Rattus norvegicus Rpia, Ribose-5-phosphate isomerase [D4A7L6]

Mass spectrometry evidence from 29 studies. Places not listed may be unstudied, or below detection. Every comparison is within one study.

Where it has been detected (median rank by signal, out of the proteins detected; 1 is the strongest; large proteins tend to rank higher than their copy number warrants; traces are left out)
- prostate; no. 580 of 3900 (1 study)
- NR8383 cells; no. 850 of 6000 (1 study)
- bone marrow mesenchymal stromal cells; no. 1100 of 7300 (1 study)
- thymus; no. 1200 of 3800 (1 study)
- testis; no. 1300 of 4400 (2 studies, 1100 to 1400)
- spermatocytes; no. 1500 of 4300 (1 study)
- INS-1E cells; no. 2300 of 10000 (1 study)
- lung; no. 2000 of 7600 (2 studies, 1900 to 2200)
- spermatids; no. 1600 of 4200 (1 study)
- heart left ventricle; no. 1600 of 3600 (2 studies, 1300 to 2000)
- right ventricle; no. 2100 of 5300 (1 study)
- left ventricle; no. 2200 of 5400 (1 study)
- kidney; no. 2600 of 7300 (3 studies, 2500 to 3400)
- skeletal muscle; no. 1800 of 3400 (1 study)
- left atrium; no. 2400 of 5600 (1 study)
- heart; no. 2200 of 4500 (6 studies, 1200 to 3800)
- right atrium; no. 2700 of 5700 (1 study)
- PC12 cells; no. 2300 of 3900 (1 study)
- liver; no. 2600 of 4600 (3 studies, 2400 to 3100)
- Sertoli cells; no. 2600 of 4400 (1 study)
- neurointermediate lobe of pituitary; no. 3500 of 7300 (2 studies, 2500 to 4500)
- kidney tubules; no. 3300 of 5900 (1 study)
- cultured neuronal cells; no. 3500 of 6300 (1 study)
- spinal cord; no. 3800 of 7100 (1 study)
- glomerulus; no. 4000 of 6200 (1 study)
- primitive heart tube; no. 4400 of 7100 (1 study)
- heart primordium; no. 4600 of 7200 (1 study)

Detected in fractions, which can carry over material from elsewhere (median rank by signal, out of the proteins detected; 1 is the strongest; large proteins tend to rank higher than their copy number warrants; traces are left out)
- INS-1E cells, cytoplasm; no. 1300 of 6800 (1 study)

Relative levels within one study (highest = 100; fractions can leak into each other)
- testis 100, skeletal muscle 48, lung 46, kidney 32
- fractions of INS-1E cells: cytoplasm 100, whole 37, membranes 4, nucleus 3

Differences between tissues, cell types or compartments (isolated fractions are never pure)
- defect callus with scaffold vs contralateral bone, non-diabetic rats, 21 days, in femoral bone tissue of rats: 1.6× lower (n=4)
- defect callus with scaffold vs contralateral bone, diabetic rats, 21 days, in femoral bone tissue of rats: 1.7× lower (n=4)
- cytoplasm vs total lysate, in Rattus norvegicus INS-1E cells: 1.8× higher (n=3)
- membrane fraction vs total lysate, in Rattus norvegicus INS-1E cells: 10× lower (n=3)
- nucleus vs total lysate, in Rattus norvegicus INS-1E cells: 13× lower (n=3)
- right atrium vs right ventricle, in heart tissue of rats: 1.7× lower (n=3)
- leg muscle vs kidney, in Rattus norvegicus: 1.7× higher (n=4)
- testis vs kidney, in Rattus norvegicus: 3.2× higher (n=4)